## Chlamydomonas reinhardtii FAP346 – FAS Domain Flagellar Associated Protein 346___(1 of 10) PTHR10900 - PERIOSTIN-RELATED

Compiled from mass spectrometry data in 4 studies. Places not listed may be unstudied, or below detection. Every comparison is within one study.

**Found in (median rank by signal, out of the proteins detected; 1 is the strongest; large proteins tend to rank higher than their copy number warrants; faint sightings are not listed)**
  cultured cells: #1100 of 2900 (4 studies, 560 to 1500)

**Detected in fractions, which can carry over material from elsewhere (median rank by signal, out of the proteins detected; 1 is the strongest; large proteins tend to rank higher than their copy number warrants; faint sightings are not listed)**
  cilia: #100 of 940 (1 study)

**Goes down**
  fmg1a-fmg1b double mutant vs wild type — isolated cilia of Chlamydomonas reinhardtii strain CC-124 (M32) — 1.7x (n=5)
  high light for 24 h vs normal light — Chlamydomonas reinhardtii cells grown photoautotrophically in TP medium (strains CC-124, CC-125 and CC-4375 IFT46::YFP) — 3.3x (n=12)